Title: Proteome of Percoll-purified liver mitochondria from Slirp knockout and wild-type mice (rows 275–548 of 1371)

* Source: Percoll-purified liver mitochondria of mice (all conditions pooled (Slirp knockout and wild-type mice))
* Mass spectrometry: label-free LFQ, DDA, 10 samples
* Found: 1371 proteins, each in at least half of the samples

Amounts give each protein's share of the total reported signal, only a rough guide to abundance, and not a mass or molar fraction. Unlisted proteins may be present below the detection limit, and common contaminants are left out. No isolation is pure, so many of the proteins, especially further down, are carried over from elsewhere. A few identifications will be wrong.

Rank	Gene	Accession	Protein	Share (%)	Found in	Usual location
275	Urah	Q9CRB3	5-hydroxyisourate hydrolase	0.05	10/10	peroxisome
276	Tomm70	Q9CZW5	Mitochondrial import receptor subunit TOM70	0.049	10/10	mitochondrion
277	Psap	Q61207	Prosaposin	0.049	10/10	secreted and lysosome
278	Atp5mk	Q78IK2	ATP synthase F(0) complex subunit k, mitochondrial	0.048	10/10	mitochondrion
279	Hsd17b8	P50171	(3R)-3-hydroxyacyl-CoA dehydrogenase	0.048	10/10	mitochondrion
280	Slc27a5	Q4LDG0	Long-chain fatty acid transport protein 5	0.048	10/10	endoplasmic reticulum and microsome
281	Rida	P52760	2-iminobutanoate/2-iminopropanoate deaminase	0.047	10/10	cytoplasm and nucleus
282	Mecr	Q9DCS3	Enoyl-[acyl-carrier-protein] reductase, mitochondrial	0.047	10/10	mitochondrion
283	Gcsh	Q91WK5	Glycine cleavage system H protein, mitochondrial	0.047	10/10	mitochondrion
284	Rplp2	P99027	Large ribosomal subunit protein P2	0.047	10/10	
285	Acad9	Q8JZN5	Complex I assembly factor ACAD9, mitochondrial	0.047	10/10	mitochondrion
286	Pdia5	Q921X9	Protein disulfide-isomerase A5	0.046	10/10	endoplasmic reticulum
287	Hyou1	Q9JKR6	Hypoxia up-regulated protein 1	0.044	10/10	endoplasmic reticulum
288	Gpd1	P13707	Glycerol-3-phosphate dehydrogenase [NAD(+)], cytoplasmic	0.044	10/10	cytoplasm
289	Acsm3	Q3UNX5	Acyl-coenzyme A synthetase ACSM3, mitochondrial	0.044	10/10	mitochondrion
290	Mpc2	Q9D023	Mitochondrial pyruvate carrier 2	0.044	10/10	mitochondrion
291	Idh1	O88844	Isocitrate dehydrogenase [NADP] cytoplasmic	0.043	10/10	cytoplasm and cytosol
292	Lactb	Q9EP89	Serine beta-lactamase-like protein LACTB, mitochondrial	0.043	10/10	mitochondrion
293	Slc25a11	Q9CR62	Mitochondrial 2-oxoglutarate/malate carrier protein	0.043	10/10	mitochondrion
294	Canx	P35564	Calnexin	0.043	10/10	endoplasmic reticulum and mitochondrion
295	Ass1	P16460	Argininosuccinate synthase	0.042	10/10	cytoplasm and cytosol
296	Clybl	Q8R4N0	Citramalyl-CoA lyase, mitochondrial	0.042	10/10	mitochondrion
297	Glyctk	Q8QZY2	Glycerate kinase	0.042	10/10	cytoplasm
298	Ugt2a3	Q8BWQ1	UDP-glucuronosyltransferase 2A3	0.042	10/10	membrane
299	Ndufb9	Q9CQJ8	NADH dehydrogenase [ubiquinone] 1 beta subcomplex subunit 9	0.041	10/10	mitochondrion
300	Ganab	Q8BHN3	Neutral alpha-glucosidase AB	0.041	10/10	endoplasmic reticulum and Golgi
301	Por	P37040	NADPH--cytochrome P450 reductase	0.041	10/10	endoplasmic reticulum
302	Nit2	Q9JHW2	Omega-amidase NIT2	0.041	10/10	cytoplasm
303	Nipsnap3b	Q9CQE1	Protein NipSnap homolog 3B	0.041	10/10	cytoplasm and cytosol
304	Lactb2	Q99KR3	Endoribonuclease LACTB2	0.04	10/10	mitochondrion
305	Eef1a1	P10126	Elongation factor 1-alpha 1	0.04	10/10	cytoplasm and nucleus
306	Ndufs8	Q8K3J1	NADH dehydrogenase [ubiquinone] iron-sulfur protein 8, mitochondrial	0.04	10/10	mitochondrion
307	Mlycd	Q99J39	Malonyl-CoA decarboxylase, mitochondrial	0.04	10/10	cytoplasm and mitochondrion
308	Akr7a2	Q8CG76	Aflatoxin B1 aldehyde reductase member 2	0.039	10/10	mitochondrion and Golgi
309	Prdx1	P35700	Peroxiredoxin-1	0.039	10/10	cytoplasm
310	Vapa	Q9WV55	Vesicle-associated membrane protein-associated protein A	0.039	10/10	endoplasmic reticulum and cell membrane
311	Ces3b	Q8VCU1	Carboxylesterase 3B	0.038	10/10	endoplasmic reticulum
312	Rmdn2	Q8BSE0	Regulator of microtubule dynamics protein 2	0.038	10/10	membrane and cytoplasm
313	Mrpl12	Q9DB15	Large ribosomal subunit protein bL12m	0.038	10/10	mitochondrion
314	Msra	Q9D6Y7	Mitochondrial peptide methionine sulfoxide reductase	0.037	10/10	mitochondrion and cytoplasm
315	Cbr4	Q91VT4	3-oxoacyl-[acyl-carrier-protein] reductase	0.037	10/10	mitochondrion
316	Opa1	P58281	Dynamin-like GTPase OPA1, mitochondrial	0.037	10/10	mitochondrion
317	Stoml2	Q99JB2	Stomatin-like protein 2, mitochondrial	0.037	10/10	cell membrane and mitochondrion
318	Dbi	P31786	Acyl-CoA-binding protein	0.037	10/10	endoplasmic reticulum and Golgi
319	Ddost	O54734	Dolichyl-diphosphooligosaccharide--protein glycosyltransferase 48 kDa subunit	0.037	10/10	endoplasmic reticulum
320	Acot13	Q9CQR4	Acyl-coenzyme A thioesterase 13	0.037	10/10	cytoplasm and cytosol
321	Ptgr3	Q8BGC4	Prostaglandin reductase-3	0.036	10/10	peroxisome
322	Ctsd	P18242	Cathepsin D	0.036	10/10	lysosome and melanosome
323	Mavs	Q8VCF0	Mitochondrial antiviral-signaling protein	0.035	10/10	mitochondrion and peroxisome
324	Dhrs1	Q99L04	Dehydrogenase/reductase SDR family member 1	0.035	10/10	endoplasmic reticulum
325	Ndufs4	Q9CXZ1	NADH dehydrogenase [ubiquinone] iron-sulfur protein 4, mitochondrial	0.035	10/10	mitochondrion
326	Ndufab1	Q9CR21	Acyl carrier protein, mitochondrial	0.035	10/10	mitochondrion
327	Ndufs6	P52503	NADH dehydrogenase [ubiquinone] iron-sulfur protein 6, mitochondrial	0.035	10/10	mitochondrion
328	Iars2	Q8BIJ6	Isoleucine--tRNA ligase, mitochondrial	0.035	10/10	mitochondrion
329	Myh9	Q8VDD5	Myosin-9	0.035	10/10	cytoplasm and cytoskeleton
330	Mup3	P04939	Major urinary protein 3	0.034	10/10	secreted
331	Mtco1	P00397	Cytochrome c oxidase subunit 1	0.034	10/10	mitochondrion
332	Ociad1	Q9CRD0	OCIA domain-containing protein 1	0.034	10/10	endosome
333	Idh3g	P70404	Isocitrate dehydrogenase [NAD] subunit gamma 1, mitochondrial	0.034	10/10	mitochondrion
334	Mug1	P28665	Murinoglobulin-1	0.034	10/10	secreted
335	Chchd3	Q9CRB9	MICOS complex subunit Mic19	0.034	10/10	mitochondrion and cytoplasm
336	Pmpca	Q9DC61	Mitochondrial-processing peptidase subunit alpha	0.033	10/10	mitochondrion
337	Acad10	Q8K370	Acyl-CoA dehydrogenase family member 10	0.033	10/10	
338	Prkcsh	O08795	Glucosidase 2 subunit beta	0.033	10/10	endoplasmic reticulum
339	Samm50	Q8BGH2	Sorting and assembly machinery component 50 homolog	0.033	10/10	mitochondrion and cytoplasm
340	Ndufb8	Q9D6J5	NADH dehydrogenase [ubiquinone] 1 beta subcomplex subunit 8, mitochondrial	0.032	10/10	mitochondrion
341	Tmt1b	Q9DD20	Thiol S-methyltransferase TMT1B	0.032	10/10	endoplasmic reticulum and lipid droplet
342	Sec61a1	P61620	Protein transport protein Sec61 subunit alpha isoform 1	0.032	10/10	endoplasmic reticulum
343	Txnrd2	Q9JLT4	Thioredoxin reductase 2, mitochondrial	0.032	10/10	mitochondrion
344	Ndufa12	Q7TMF3	NADH dehydrogenase [ubiquinone] 1 alpha subcomplex subunit 12	0.032	10/10	mitochondrion
345	Sod1	P08228	Superoxide dismutase [Cu-Zn]	0.032	10/10	cytoplasm and nucleus
346	Hagh	Q99KB8	Hydroxyacylglutathione hydrolase, mitochondrial	0.031	10/10	mitochondrion and cytoplasm
347	Ndufc2	Q9CQ54	NADH dehydrogenase [ubiquinone] 1 subunit C2	0.031	10/10	mitochondrion
348	Rmdn3	Q3UJU9	Regulator of microtubule dynamics protein 3	0.031	10/10	mitochondrion and cytoplasm
349	Ndufa6	Q9CQZ5	NADH dehydrogenase [ubiquinone] 1 alpha subcomplex subunit 6	0.031	10/10	mitochondrion
350	C3	P01027	Complement C3	0.031	10/10	secreted and cell surface
351	Apool	Q78IK4	MICOS complex subunit Mic27	0.031	10/10	mitochondrion
352	Cyp2c67	Q569X9	Cytochrome P450, family 2, subfamily c, polypeptide 67	0.031	10/10	
353	Ndufa5	Q9CPP6	NADH dehydrogenase [ubiquinone] 1 alpha subcomplex subunit 5	0.031	10/10	mitochondrion
354	Timm44	O35857	Mitochondrial import inner membrane translocase subunit TIM44	0.03	10/10	mitochondrion
355	Grpel1	Q99LP6	GrpE protein homolog 1, mitochondrial	0.03	10/10	mitochondrion
356	Sdhc	Q9CZB0	Succinate dehydrogenase cytochrome b560 subunit, mitochondrial	0.03	10/10	mitochondrion
357	Clpp	O88696	ATP-dependent Clp protease proteolytic subunit, mitochondrial	0.03	10/10	mitochondrion
358	Fahd1	Q8R0F8	Oxaloacetate tautomerase FAHD1, mitochondrial	0.029	10/10	mitochondrion and cytoplasm
359	Dglucy	Q8BH86	D-glutamate cyclase, mitochondrial	0.029	10/10	mitochondrion
360	Idh3b	Q91VA7	Isocitrate dehydrogenase	0.029	10/10	
361	Timm8a1	Q9WVA2	Mitochondrial import inner membrane translocase subunit Tim8 A	0.029	10/10	mitochondrion
362	Fdxr	Q61578	NADPH:adrenodoxin oxidoreductase, mitochondrial	0.029	10/10	mitochondrion
363	Rpl4	Q9D8E6	Large ribosomal subunit protein uL4	0.028	10/10	cytoplasm
364	Cyp7b1	Q60991	Cytochrome P450 7B1	0.028	10/10	endoplasmic reticulum and microsome membrane
365	Ugt3a2	Q8JZZ0	UDP-glucuronosyltransferase 3A2	0.028	10/10	membrane
366	Fam136a	Q9CR98	Protein FAM136A	0.028	10/10	
367	Slc25a12	Q8BH59	Electrogenic aspartate/glutamate antiporter SLC25A12, mitochondrial	0.028	10/10	mitochondrion
368	Dnajc11	Q5U458	DnaJ homolog subfamily C member 11	0.028	10/10	mitochondrion
369	Ndufa3	Q9CQ91	NADH dehydrogenase [ubiquinone] 1 alpha subcomplex subunit 3	0.028	10/10	mitochondrion
370	Lypla1	P97823	Acyl-protein thioesterase 1	0.028	10/10	cytoplasm and cell membrane
371	Ppif	Q99KR7	Peptidyl-prolyl cis-trans isomerase F, mitochondrial	0.027	10/10	mitochondrion
372	Crot	Q9DC50	Peroxisomal carnitine O-octanoyltransferase	0.027	10/10	peroxisome
373	Clpx	Q9JHS4	ATP-dependent clpX-like chaperone, mitochondrial	0.027	10/10	mitochondrion
374	Ndufs7	Q9DC70	NADH dehydrogenase [ubiquinone] iron-sulfur protein 7, mitochondrial	0.027	10/10	mitochondrion
375	Pex14	Q9R0A0	Peroxisomal membrane protein PEX14	0.026	10/10	peroxisome
376	Cyp4a12a	Q91WL5	Cytochrome P450 4A12A	0.026	10/10	endoplasmic reticulum and microsome membrane
377	Coq9	Q8K1Z0	Ubiquinone biosynthesis protein COQ9, mitochondrial	0.026	10/10	mitochondrion
378	Cyp2d26	Q8CIM7	Cytochrome P450 2D26	0.026	10/10	endoplasmic reticulum and microsome membrane
379	Rpl18	P35980	Large ribosomal subunit protein eL18	0.026	10/10	cytoplasm and cytosol
380	Ak4	Q9WUR9	Adenylate kinase 4, mitochondrial	0.026	10/10	mitochondrion
381	Ndufb4	Q9CQC7	NADH dehydrogenase [ubiquinone] 1 beta subcomplex subunit 4	0.026	10/10	mitochondrion
382	Hsd17b2	P51658	Estradiol 17-beta-dehydrogenase 2	0.026	10/10	endoplasmic reticulum
383	Hdhd3	Q9CYW4	Haloacid dehalogenase-like hydrolase domain-containing protein 3	0.025	10/10	
384	Atad1	Q9D5T0	Outer mitochondrial transmembrane helix translocase	0.025	10/10	mitochondrion and peroxisome
385	Fahd2a	Q3TC72	Oxaloacetate tautomerase Fahd2a, mitochondrial	0.025	10/10	mitochondrion
386	Bhmt	O35490	Betaine--homocysteine S-methyltransferase 1	0.025	10/10	cytoplasm and cytosol
387	Ctsb	P10605	Cathepsin B	0.025	10/10	lysosome and melanosome
388	Cyp2c70	Q91W64	Cytochrome P450 2C70	0.025	10/10	endoplasmic reticulum and microsome membrane
389	Ces1	Q8VCC2	Liver carboxylesterase 1	0.025	10/10	endoplasmic reticulum and cytoplasm
390	Auh	Q9JLZ3	Methylglutaconyl-CoA hydratase, mitochondrial	0.025	10/10	mitochondrion
391	Mthfd1	Q922D8	C-1-tetrahydrofolate synthase, cytoplasmic	0.024	10/10	cytoplasm
392	Hspa8	P63017	Heat shock cognate 71 kDa protein	0.024	10/10	cytoplasm and melanosome
393	Cyp2d9	P11714	Cytochrome P450 2D9	0.024	10/10	endoplasmic reticulum and microsome membrane
394	Ndufa7	Q9Z1P6	NADH dehydrogenase [ubiquinone] 1 alpha subcomplex subunit 7	0.024	10/10	mitochondrion
395	Ca5a	P23589	Carbonic anhydrase 5A, mitochondrial	0.024	10/10	mitochondrion
396	Ces2e	Q8BK48	Pyrethroid hydrolase Ces2e	0.023	10/10	microsome
397	Hsd17b13	Q8VCR2	17-beta-hydroxysteroid dehydrogenase 13	0.023	10/10	lipid droplet and endoplasmic reticulum
398	Ces2c	Q91WG0	Acylcarnitine hydrolase	0.023	10/10	microsome and endoplasmic reticulum
399	Pon1	P52430	Serum paraoxonase/arylesterase 1	0.023	10/10	secreted and extracellular space
400	Ndufs5	Q99LY9	NADH dehydrogenase [ubiquinone] iron-sulfur protein 5	0.023	10/10	mitochondrion
401	Tmt1a	Q8C6B0	Methyltransferase like 7A1	0.023	10/10	
402	Ptcd3	Q14C51	Small ribosomal subunit protein mS39	0.022	10/10	mitochondrion
403	Abhd11	Q8K4F5	sn-1-specific diacylglycerol lipase ABHD11	0.022	10/10	mitochondrion
404	Naxe	Q8K4Z3	NAD(P)H-hydrate epimerase	0.022	10/10	mitochondrion and secreted
405	Txn2	P97493	Thioredoxin, mitochondrial	0.022	10/10	mitochondrion
406	Mrps12	O35680	Small ribosomal subunit protein uS12m	0.022	7/10	mitochondrion
407	Rplp0	P14869	Large ribosomal subunit protein uL10	0.022	10/10	nucleus and cytoplasm
408	Atp2a2	O55143	Sarcoplasmic/endoplasmic reticulum calcium ATPase 2	0.021	10/10	endoplasmic reticulum and sarcoplasmic reticulum membrane
409	Rmdn1	Q9DCV4	Regulator of microtubule dynamics protein 1	0.021	10/10	cytoplasm and cytoskeleton
410	Lman1	Q9D0F3	Protein ERGIC-53	0.021	10/10	endoplasmic reticulum and Golgi
411	Mpc1	P63030	Mitochondrial pyruvate carrier 1	0.021	10/10	mitochondrion
412	Afg3l1	Q920A7	Mitochondrial inner membrane m-AAA protease component AFG3L1	0.021	10/10	mitochondrion
413	Grhpr	Q91Z53	Glyoxylate reductase/hydroxypyruvate reductase	0.021	10/10	
414	Ndufv3	Q3U422	NADH:ubiquinone oxidoreductase core subunit V3	0.021	10/10	
415	Gfm1	Q8K0D5	Elongation factor G, mitochondrial	0.021	10/10	mitochondrion
416	Fmo1	P50285	Flavin-containing monooxygenase 1	0.021	10/10	endoplasmic reticulum
417	Mtx2	O88441	Metaxin-2	0.021	10/10	mitochondrion
418	Mcee	Q9D1I5	Methylmalonyl-CoA epimerase, mitochondrial	0.021	10/10	mitochondrion
419	Gstz1	Q9WVL0	Maleylacetoacetate isomerase	0.021	10/10	cytoplasm
420	Rpl3	P27659	Large ribosomal subunit protein uL3	0.021	10/10	nucleus and nucleolus
421	Faah	O08914	Fatty-acid amide hydrolase 1	0.021	10/10	endoplasmic reticulum and Golgi
422	Afg3l2	Q8JZQ2	Mitochondrial inner membrane m-AAA protease component AFG3L2	0.021	10/10	mitochondrion
423	Slc25a42	Q8R0Y8	Mitochondrial coenzyme A transporter SLC25A42	0.021	10/10	mitochondrion
424	Uqcr10	Q8R1I1	Cytochrome b-c1 complex subunit 9	0.02	10/10	mitochondrion
425	H6pd	Q8CFX1	GDH/6PGL endoplasmic bifunctional protein	0.02	10/10	endoplasmic reticulum
426	Rpl10a	P53026	Large ribosomal subunit protein uL1	0.02	10/10	cytoplasm
427	Cyp2d22	Q9JKY7	Cytochrome P450	0.02	10/10	
428	Ndufb7	Q9CR61	NADH dehydrogenase [ubiquinone] 1 beta subcomplex subunit 7	0.02	10/10	mitochondrion
429	Oxsm	Q9D404	3-oxoacyl-[acyl-carrier-protein] synthase, mitochondrial	0.02	10/10	mitochondrion
430	Pitrm1	Q8K411	Presequence protease, mitochondrial	0.02	10/10	mitochondrion
431	Tsfm	Q9CZR8	Elongation factor Ts, mitochondrial	0.02	10/10	mitochondrion
432	Mogs	Q80UM7	Mannosyl-oligosaccharide glucosidase	0.02	10/10	endoplasmic reticulum
433	Prdx4	O08807	Peroxiredoxin-4	0.02	10/10	cytoplasm and endoplasmic reticulum
434	Pmpcb	Q9CXT8	Mitochondrial-processing peptidase subunit beta	0.02	10/10	mitochondrion
435	Hebp1	Q9R257	Heme-binding protein 1	0.019	10/10	cytoplasm
436	Acsf3	Q3URE1	Malonate--CoA ligase ACSF3, mitochondrial	0.019	10/10	mitochondrion
437	Rpl12	P35979	Large ribosomal subunit protein uL11	0.019	10/10	cytoplasm
438	Grn	P28798	Progranulin	0.019	10/10	secreted and lysosome
439	Mtnd4	P03911	NADH-ubiquinone oxidoreductase chain 4	0.019	10/10	mitochondrion
440	L2hgdh	Q91YP0	L-2-hydroxyglutarate dehydrogenase, mitochondrial	0.019	10/10	mitochondrion
441	Ndufb11	O09111	NADH dehydrogenase [ubiquinone] 1 beta subcomplex subunit 11, mitochondrial	0.019	10/10	mitochondrion
442	Mix23	Q8R3Q6	Protein MIX23	0.019	10/10	
443	Pex1	Q5BL07	Peroxisomal ATPase PEX1	0.019	10/10	cytoplasm and cytosol
444	Gstp1/Gstp2	P19157	Glutathione S-transferase P 1	0.019	10/10	cytoplasm and mitochondrion
445	Nfs1	Q9Z1J3	Cysteine desulfurase	0.019	10/10	mitochondrion
446	Glrx5	Q80Y14	Glutaredoxin-related protein 5, mitochondrial	0.019	10/10	mitochondrion
447	Abcb7	Q61102	Iron-sulfur clusters transporter ABCB7, mitochondrial	0.019	10/10	mitochondrion
448	Dnaja3	Q99M87	DnaJ homolog subfamily A member 3, mitochondrial	0.019	10/10	mitochondrion and cytoplasm
449	Gm20390	E9PZF0	Nucleoside diphosphate kinase	0.019	10/10	
450	Aldob	Q91Y97	Fructose-bisphosphate aldolase B	0.019	10/10	cytoplasm and cytosol
451	Hsd17b12	O70503	Very-long-chain 3-oxoacyl-CoA reductase	0.018	10/10	endoplasmic reticulum
452	Glod4	Q9CPV4	Glyoxalase domain-containing protein 4	0.018	10/10	mitochondrion
453	Nudt12	Q9DCN1	NAD-capped RNA hydrolase NUDT12	0.018	10/10	cytoplasm and peroxisome
454	Ssr4	Q62186	Translocon-associated protein subunit delta	0.018	10/10	endoplasmic reticulum
455	Serpina1c	Q00896	Alpha-1-antitrypsin 1-3	0.018	10/10	secreted
456	Ppia	P17742	Peptidyl-prolyl cis-trans isomerase A	0.018	10/10	cytoplasm and secreted
457	Ssr1	Q9CY50	Translocon-associated protein subunit alpha	0.018	10/10	endoplasmic reticulum
458	Mrps27	Q8BK72	Small ribosomal subunit protein mS27	0.018	10/10	cytoplasm and mitochondrion
459	Gpam	Q61586	Glycerol-3-phosphate acyltransferase 1, mitochondrial	0.018	10/10	mitochondrion
460	Ndufa2	Q9CQ75	NADH dehydrogenase [ubiquinone] 1 alpha subcomplex subunit 2	0.018	10/10	mitochondrion
461	Rplp1	P47955	Large ribosomal subunit protein P1	0.018	10/10	
462	Coasy	Q9DBL7	Bifunctional coenzyme A synthase	0.018	10/10	cytoplasm and mitochondrion
463	Rpl7a	P12970	Large ribosomal subunit protein eL8	0.018	10/10	cytoplasm
464	Nudt19	P11930	Acyl-coenzyme A diphosphatase NUDT19	0.018	10/10	peroxisome
465	Mtx1	P47802	Metaxin-1	0.018	10/10	mitochondrion
466	Rpl7	P14148	Large ribosomal subunit protein uL30	0.017	10/10	cytoplasm
467	Nit1	Q8VDK1	Deaminated glutathione amidase	0.017	10/10	mitochondrion and cytoplasm
468	Serpina3k	A0A0R4J0I1	Serine (or cysteine) peptidase inhibitor, clade A, member 3K	0.017	10/10	
469	Pdhx	Q8BKZ9	Pyruvate dehydrogenase protein X component, mitochondrial	0.017	10/10	mitochondrion
470	Rpl13	P47963	Large ribosomal subunit protein eL13	0.017	10/10	cytoplasm
471	Rpl17	Q9CPR4	Large ribosomal subunit protein uL22	0.017	10/10	cytoplasm
472	Rpl27a	P14115	Large ribosomal subunit protein uL15	0.017	10/10	cytoplasm
473	Amt	Q8CFA2	Aminomethyltransferase, mitochondrial	0.017	10/10	mitochondrion
474	Ndufb6	Q3UIU2	NADH dehydrogenase [ubiquinone] 1 beta subcomplex subunit 6	0.017	10/10	mitochondrion
475	Pzp	Q61838	Pregnancy zone protein	0.016	10/10	secreted
476	Ebp	P70245	3-beta-hydroxysteroid-Delta(8),Delta(7)-isomerase	0.016	10/10	endoplasmic reticulum and nucleus
477	Erp44	Q9D1Q6	Endoplasmic reticulum resident protein 44	0.016	10/10	endoplasmic reticulum
478	Prodh2	Q8VCZ9	Hydroxyproline dehydrogenase	0.016	10/10	
479	Txndc5	Q91W90	Thioredoxin domain-containing protein 5	0.016	10/10	endoplasmic reticulum
480	Mrpl44	Q9CY73	Large ribosomal subunit protein mL44	0.016	10/10	mitochondrion
481	Pm20d1	Q8C165	N-fatty-acyl-amino acid synthase/hydrolase PM20D1	0.016	10/10	secreted
482	Pex6	Q99LC9	Peroxisomal ATPase PEX6	0.016	10/10	cytoplasm and cytosol
483	Gsr	P47791	Glutathione reductase, mitochondrial	0.015	10/10	mitochondrion and cytoplasm
484	Rtn4ip1	Q924D0	NAD(P)H oxidoreductase RTN4IP1, mitochondrial	0.015	10/10	mitochondrion
485	Fam162a	Q9D6U8	Protein FAM162A	0.015	10/10	mitochondrion
486	Hsp90ab1	P11499	Heat shock protein HSP 90-beta	0.015	10/10	cytoplasm and melanosome
487	Uggt1	Q6P5E4	UDP-glucose:glycoprotein glucosyltransferase 1	0.015	10/10	endoplasmic reticulum
488	Sfxn2	Q925N2	Sideroflexin-2	0.015	10/10	mitochondrion
489	Cyp2j5	O54749	Cytochrome P450 2J5	0.015	10/10	endoplasmic reticulum and microsome membrane
490	Mrpl37	Q921S7	Large ribosomal subunit protein mL37	0.015	10/10	mitochondrion
491	Cryzl2	Q3UNZ8	Quinone oxidoreductase-like protein 2	0.015	10/10	
492	Poldip2	Q91VA6	Polymerase delta-interacting protein 2	0.015	10/10	mitochondrion and nucleus
493	Kgd4	Q9CQX8	Alpha-ketoglutarate dehydrogenase component 4	0.015	10/10	mitochondrion
494	Ptges2	Q8BWM0	Prostaglandin E synthase 2	0.015	10/10	Golgi and nucleus
495	Nat8f2	Q8CHQ9	N-acetyltransferase family 8 member 2	0.015	10/10	membrane
496	Timm9	Q9WV98	Mitochondrial import inner membrane translocase subunit Tim9	0.015	10/10	mitochondrion
497	Mrps22	Q9CXW2	Small ribosomal subunit protein mS22	0.015	10/10	mitochondrion
498	Endog	O08600	Endonuclease G, mitochondrial	0.014	10/10	mitochondrion
499	Sec63	Q8VHE0	Translocation protein SEC63 homolog	0.014	10/10	endoplasmic reticulum
500	Stom	P54116	Stomatin	0.014	8/10	cell membrane and cytoplasm
501	Dap3	Q9ER88	Small ribosomal subunit protein mS29	0.014	10/10	mitochondrion
502	Mup1	P11588	Major urinary protein 1	0.014	9/10	secreted
503	Gc	P21614	Vitamin D-binding protein	0.014	10/10	secreted
504	Mrpl51	Q9CPY1	Large ribosomal subunit protein mL51	0.014	9/10	mitochondrion
505	Tomm40	Q9QYA2	Mitochondrial import receptor subunit TOM40 homolog	0.014	10/10	mitochondrion
506	Coq6	Q8R1S0	Ubiquinone biosynthesis monooxygenase COQ6, mitochondrial	0.014	10/10	mitochondrion and Golgi
507	Tmem256	Q5F285	Transmembrane protein 256	0.014	10/10	membrane
508	Pex3	Q9QXY9	Peroxisomal biogenesis factor 3	0.014	10/10	peroxisome
509	Mrrf	Q9D6S7	Ribosome-recycling factor, mitochondrial	0.014	10/10	mitochondrion
510	Dnajc19	Q9CQV7	Mitochondrial import inner membrane translocase subunit TIM14	0.013	9/10	mitochondrion
511	Cyp2a5/Cyp2a4	P20852	Cytochrome P450 2A5	0.013	10/10	endoplasmic reticulum and microsome membrane
512	Hsd3b3/Hsd3b6	P26150	3 beta-hydroxysteroid dehydrogenase/Delta 5-->4-isomerase type 3	0.013	10/10	endoplasmic reticulum and mitochondrion
513	Nags	Q8R4H7	N-acetylglutamate synthase, mitochondrial	0.013	10/10	mitochondrion
514	Mtnd5	P03921	NADH-ubiquinone oxidoreductase chain 5	0.013	10/10	mitochondrion
515	Ugt1a9	Q62452	UDP-glucuronosyltransferase 1A9	0.013	10/10	endoplasmic reticulum
516	Stt3a	P46978	Dolichyl-diphosphooligosaccharide--protein glycosyltransferase subunit STT3A	0.013	10/10	endoplasmic reticulum
517	Cyp3a13	Q64464	Cytochrome P450 3A13	0.013	10/10	endoplasmic reticulum and microsome membrane
518	Rpl6	P47911	Large ribosomal subunit protein eL6	0.013	10/10	cytoplasm and cytosol
519	Tfam	P40630	Transcription factor A, mitochondrial	0.012	10/10	mitochondrion and nucleus
520	Acnat1	A2AKK5	Acyl-coenzyme A amino acid N-acyltransferase 1	0.012	10/10	peroxisome
521	Acta1/Actc1/Actg2/…	P68134	Actin, alpha skeletal muscle	0.012	9/10	cytoplasm and cytoskeleton
522	Rps27a	P62983	Ubiquitin-ribosomal protein eS31 fusion protein	0.012	10/10	cytoplasm and nucleus
523	Mrps34	Q9JIK9	Small ribosomal subunit protein mS34	0.012	10/10	mitochondrion
524	Naxd	Q9CZ42	ATP-dependent (S)-NAD(P)H-hydrate dehydratase	0.012	10/10	mitochondrion
525	Gapdh	P16858	Glyceraldehyde-3-phosphate dehydrogenase	0.012	10/10	cytoplasm and cytosol
526	Ndufb5	Q9CQH3	NADH dehydrogenase [ubiquinone] 1 beta subcomplex subunit 5, mitochondrial	0.012	9/10	mitochondrion
527	Mocs1	Q5RKZ7	Molybdenum cofactor biosynthesis protein 1	0.012	10/10	
528	Tecr	Q9CY27	Very-long-chain enoyl-CoA reductase	0.012	10/10	endoplasmic reticulum
529	Qdpr	Q8BVI4	Dihydropteridine reductase	0.012	10/10	
530	Mdh1	P14152	Malate dehydrogenase, cytoplasmic	0.012	10/10	cytoplasm and cytosol
531	Rpl26	P61255	Large ribosomal subunit protein uL24	0.012	9/10	cytoplasm
532	Nomo1	Q6GQT9	BOS complex subunit NOMO1	0.012	10/10	endoplasmic reticulum
533	Cyp2c23	E9Q5K4	Cytochrome P450 2C44	0.012	10/10	endoplasmic reticulum and microsome membrane
534	Cyp4v2	Q9DBW0	Cytochrome P450 4V2	0.012	10/10	endoplasmic reticulum
535	Irgm1	Q60766	Immunity-related GTPase family M protein 1	0.012	10/10	Golgi and cell membrane
536	Dnajb11	Q99KV1	DnaJ homolog subfamily B member 11	0.012	10/10	endoplasmic reticulum
537	Timm50	Q9D880	Mitochondrial import inner membrane translocase subunit TIM50	0.012	10/10	mitochondrion
538	Mrps9	Q9D7N3	Small ribosomal subunit protein uS9m	0.012	10/10	mitochondrion
539	Tomm22	Q9CPQ3	Mitochondrial import receptor subunit TOM22 homolog	0.012	10/10	mitochondrion
540	Mrps5	Q99N87	Small ribosomal subunit protein uS5m	0.011	10/10	mitochondrion
541	Pon3	Q62087	Serum paraoxonase/lactonase 3	0.011	10/10	secreted and extracellular space
542	Hdhd5	Q91WM2	Haloacid dehalogenase-like hydrolase domain-containing 5	0.011	10/10	
543	Ndufb3	Q9CQZ6	NADH dehydrogenase [ubiquinone] 1 beta subcomplex subunit 3	0.011	8/10	mitochondrion
544	Macrod1	Q922B1	ADP-ribose glycohydrolase MACROD1	0.011	10/10	nucleus
545	Scd1	P13516	Acyl-CoA desaturase 1	0.011	10/10	endoplasmic reticulum and microsome membrane
546	Coq7	P97478	NADPH-dependent 3-demethoxyubiquinone 3-hydroxylase, mitochondrial	0.011	10/10	mitochondrion
547	Mrpl32	Q9DCI9	Large ribosomal subunit protein bL32m	0.011	10/10	mitochondrion
548	Mrps17	Q9CQE3	Small ribosomal subunit protein uS17m	0.011	10/10	mitochondrion